# EGM_15583, HTH La-type RNA-binding domain-containing protein, Macaca fascicularis [A0A2K5UX10]

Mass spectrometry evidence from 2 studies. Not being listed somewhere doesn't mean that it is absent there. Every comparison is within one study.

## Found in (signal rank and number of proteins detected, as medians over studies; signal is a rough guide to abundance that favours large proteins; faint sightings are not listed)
• cerebral cortex  rank 1500 of 5300 (1 study)
• spinal cord  rank 1500 of 5200 (1 study)
• liver  rank 2800 of 4300 (1 study)